Title: POMC Pro-opiomelanocortin in Homo sapiens [P01189]

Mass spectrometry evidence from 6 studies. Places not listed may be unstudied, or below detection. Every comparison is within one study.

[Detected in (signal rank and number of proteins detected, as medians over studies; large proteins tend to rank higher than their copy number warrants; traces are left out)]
- craniopharyngioma	no. 840 of 3600 (1 study)
- amnion	no. 840 of 2100 (1 study)
- COR-L24 cells	no. 5600 of 8500 (1 study)

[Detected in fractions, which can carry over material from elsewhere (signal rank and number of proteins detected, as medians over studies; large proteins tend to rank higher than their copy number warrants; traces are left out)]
- N/TERT keratinocytes, culture medium	no. 110 of 740 (1 study)
- amniotic epithelial cells, culture medium	no. 160 of 890 (1 study)
- amniotic mesenchymal stem cells, culture medium	no. 180 of 970 (1 study)

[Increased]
- human Ff-I01 iPSCs differentiated into hepatocyte-like cells in 2D culture; day 4 of differentiation vs day 0 iPSCs: 1.9-fold (n=2)
- human Ff-I01 iPSCs differentiated into hepatocyte-like cells in 2D culture; day 9 of differentiation vs day 0 iPSCs: 4.3-fold (n=3)
- human Ff-I01 iPSCs differentiated into hepatocyte-like cells in 2D culture; day 11 of differentiation vs day 0 iPSCs: 6.3-fold (n=3)
- human Ff-I01 iPSCs differentiated into hepatocyte-like cells in 2D culture; day 13 of differentiation vs day 0 iPSCs: 8.8-fold (n=3)
- human Ff-I01 iPSCs differentiated into hepatocyte-like cells in 2D culture; day 17 of differentiation vs day 0 iPSCs: 3.4-fold (n=2)